Title: lpdV, Dihydrolipoyl dehydrogenase, Pseudomonas aeruginosa [Q9I1L9]

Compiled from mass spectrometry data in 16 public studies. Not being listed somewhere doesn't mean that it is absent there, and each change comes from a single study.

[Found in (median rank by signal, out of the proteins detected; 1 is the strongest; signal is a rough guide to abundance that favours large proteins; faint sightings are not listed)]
pellicle biofilm; #21 of 1800 (1 study)
cultured cells; #230 of 2800 (13 studies, middle half 150 to 370)
cultured cells (Pseudomonas aeruginosa with Pseudomonas phage phiKZ); #590 of 3000 (2 studies, 450 to 720)
cultured cells (Pseudomonas aeruginosa with Pseudomonas phage WCHPA-P1); #1000 of 3400 (1 study)

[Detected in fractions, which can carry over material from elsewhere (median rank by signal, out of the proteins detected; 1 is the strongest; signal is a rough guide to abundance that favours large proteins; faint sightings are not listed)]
cultured cells, membranes; #310 of 3600 (1 study)

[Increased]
hydrogen peroxide (2 h) vs untreated 2 h control, in Pseudomonas aeruginosa clinical isolate LESB58 grown in cation-adjusted Mueller-Hinton broth: 1.5× (n=4)

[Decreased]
oxaborole-resistant mutant 11 vs wild type, in Pseudomonas aeruginosa cultured in LB medium to early stationary phase: 1.7× (n=4)
nutrient-replete growth vs 48 h nitrogen starvation, in Pseudomonas aeruginosa UCBPP-PA14 cells in MOPS minimal medium: 14× (n=4)